**MAGT1 (Magnesium transporter 1) in Sus scrofa**

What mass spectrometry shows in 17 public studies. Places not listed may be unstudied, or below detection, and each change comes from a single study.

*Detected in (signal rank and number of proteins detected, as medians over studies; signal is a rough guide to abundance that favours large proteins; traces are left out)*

anterior pituitary cells | #850 of 6400 (1 study)
pancreatic ductal organoids | #1400 of 8300 (1 study)
granulosa cells | #1300 of 4300 (1 study)
liver | #1500 of 5600 (1 study)
distal colon | #1200 of 3200 (1 study)
cecum | #1300 of 3500 (1 study)
endometrium | #1700 of 5100 (1 study)
stomach fundus | #1200 of 2400 (1 study)
lung | #1900 of 6100 (1 study)
lung | #1700 of 4600 (1 study)
jejunum | #1500 of 3500 (1 study)
breast | #1200 of 2200 (1 study)
ileum | #1500 of 3300 (1 study)
skeletal muscle | #1500 of 3000 (1 study)
pancreas | #2300 of 6500 (2 studies, 2100 to 2500)
duodenum | #1800 of 3500 (1 study)
proximal colon | #2000 of 3500 (1 study)
kidney | #2100 of 3300 (1 study)
stomach pylorus | #2000 of 3000 (1 study)
lung lower lobe | #2200 of 3200 (1 study)
longissimus dorsi muscle | #2800 of 5100 (1 study)
right atrium | #3600 of 5200 (1 study)

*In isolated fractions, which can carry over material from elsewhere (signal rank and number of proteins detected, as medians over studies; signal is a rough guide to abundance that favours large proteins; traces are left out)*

gastric parietal cells, stimulation-associated vesicles | #710 of 2400 (1 study)